# Drosophila melanogaster Dmel\CG43346 (LD39232p2) [M9NEW0]

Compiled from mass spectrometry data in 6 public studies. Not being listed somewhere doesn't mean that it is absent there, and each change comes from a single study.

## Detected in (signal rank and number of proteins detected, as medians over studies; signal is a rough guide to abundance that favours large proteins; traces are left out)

* testis — no. 1800 of 5700 (1 study)
* flight muscle — no. 1100 of 2200 (1 study)
* larva — no. 2900 of 5100 (2 studies, 2600 to 3200)
* prepupa — no. 3500 of 6900 (1 study)

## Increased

* Virilizer knockdown vs lacZ control knockdown — Drosophila S2R+ cells — quantified only in Vir knockdown (n=4)

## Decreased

* salm knockdown vs wild type — indirect flight muscles of adult Drosophila melanogaster — 2.4× (n=2)

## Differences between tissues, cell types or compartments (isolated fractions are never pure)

* jump muscle vs flight muscle — Drosophila melanogaster — 3.8× lower (n=2)